== CHLRE_01g021500v5, Choline transporter-like protein in Chlamydomonas reinhardtii [A0A2K3E635] ==

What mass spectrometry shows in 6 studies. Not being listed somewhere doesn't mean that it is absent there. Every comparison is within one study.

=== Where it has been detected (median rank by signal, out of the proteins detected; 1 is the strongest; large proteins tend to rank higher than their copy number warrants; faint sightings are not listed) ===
* cultured cells — rank 2300 of 7100 (3 studies, 1600 to 3200)

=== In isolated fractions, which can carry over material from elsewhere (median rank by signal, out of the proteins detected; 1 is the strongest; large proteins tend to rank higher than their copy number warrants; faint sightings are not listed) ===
* cultured cells, extracellular vesicles — rank 80 of 1400 (1 study)
* thylakoids, BN-PAGE gel region — rank 240 of 820 (1 study)

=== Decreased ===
* fmg1a-fmg1b double mutant vs wild type [isolated cilia of Chlamydomonas reinhardtii strain CC-124 (M32)]: 1.6-fold (n=5)